## TGGT1_255400, Transmembrane protein in Toxoplasma gondii

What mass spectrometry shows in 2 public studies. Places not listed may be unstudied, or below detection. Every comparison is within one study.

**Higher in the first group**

iron depletion (deferoxamine) vs control — Toxoplasma gondii GT1 tachyzoites purified from infected human foreskin fibroblast cultures — 1.9-fold (n=3)

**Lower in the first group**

RNA-binding-deficient TgPRO mutant vs wild-type TgPRO, both at ambient 21% oxygen — Toxoplasma gondii tachyzoites (RH dKU80 background) complemented with TgPRO, grown in human fibroblasts and isolated — 1.9-fold (n=3)
1% oxygen vs 21% oxygen, in parasites with wild-type TgPRO — Toxoplasma gondii tachyzoites (RH dKU80 background) complemented with TgPRO, grown in human fibroblasts and isolated — 1.3-fold (n=3)